Mlph (Melanophilin), Mus musculus

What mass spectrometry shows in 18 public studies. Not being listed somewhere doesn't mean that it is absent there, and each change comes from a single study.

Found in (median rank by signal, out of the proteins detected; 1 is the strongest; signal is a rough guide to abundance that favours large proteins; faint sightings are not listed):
* Paneth cells (Mus musculus with Salmonella enterica)  no. 1000 of 4600 (1 study)
* Paneth cells  no. 1100 of 4600 (1 study)
* intestinal crypts  no. 1300 of 4100 (1 study)
* gastric epithelial cells  no. 1500 of 4400 (1 study)
* lacrimal gland  no. 870 of 1500 (1 study)
* sublingual gland  no. 1500 of 3900 (1 study)
* mast cells  no. 2100 of 6600 (1 study)
* submandibular gland  no. 1900 of 3900 (1 study)
* stomach  no. 3700 of 7700 (3 studies, 3500 to 4700)
* B16 cells  no. 3300 of 5600 (1 study)
* intestine  no. 4100 of 8000 (1 study)
* peritoneal mast cells  no. 3300 of 4700 (1 study)
* colon epithelial cells  no. 4100 of 6800 (3 studies, 2100 to 4600)
* large intestine  no. 4500 of 7300 (1 study)

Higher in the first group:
* EpCAM+ colonic epithelial cells sorted from distal colon of C57BL/6 mice; wild-type C. rodentium-attached cells (6 dpi) vs uninfected: 2.9x (n=3)
* EpCAM+ colonic epithelial cells sorted from distal colon of C57BL/6 mice; CRM12 C. rodentium-attached cells (6 dpi) vs uninfected: 2.2x (n=3)
* EpCAM+ colonic epithelial cells sorted from distal colon of C57BL/6 mice; C. rodentium-attached vs non-attached cells, wild-type infection at 6 dpi: 2.5x (n=3)
* EpCAM+ colonic epithelial cells sorted from distal colon of C57BL/6 mice; C. rodentium-attached vs non-attached cells, CRM12 infection at 6 dpi: 1.8x (n=3)
* pancreas of mice; cerulein-induced acute pancreatitis vs sham: 1.6x (n=6)

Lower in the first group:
* medium conditioned for 24 h by gonadal white adipose tissue adipocytes from high-fat-diet-fed mice; medium from Atg7 knockout adipocytes vs medium from wild type adipocytes, both on high-fat diet: 2.2x (n=4)
* cultured primary mouse mast cells; IgE and IL-33 vs untreated: 1.6x (n=4)
* allograft tumors of mouse melanoma cells grown in C57BL/6 mice; Ndufs4 knockout vs non-targeting control: 3.4x (n=4)

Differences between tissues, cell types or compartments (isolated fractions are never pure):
* Mus musculus; sorted mast cells vs total peritoneal exudate cells: 5.2x higher (n=6)